## Drosophila melanogaster Cytochrome b5-related protein (Dmel\CG17928)

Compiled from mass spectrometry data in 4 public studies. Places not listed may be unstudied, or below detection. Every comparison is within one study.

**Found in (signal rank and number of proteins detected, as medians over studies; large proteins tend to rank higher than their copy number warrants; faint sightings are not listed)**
- head — rank 1900 of 5100 (2 studies, 1400 to 2500)
- larva — rank 2600 of 5000 (1 study)
- prepupa — rank 3800 of 6900 (1 study)

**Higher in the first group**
- fat body of third instar Drosophila melanogaster larvae | POLγ exonuclease-deficient mtDNA mutator vs tamas wild-type control | 1.9-fold (n=4)
- whole third instar Drosophila melanogaster larvae | POLγ exonuclease-deficient mtDNA mutator vs tamas wild-type control | 2.7-fold (n=4)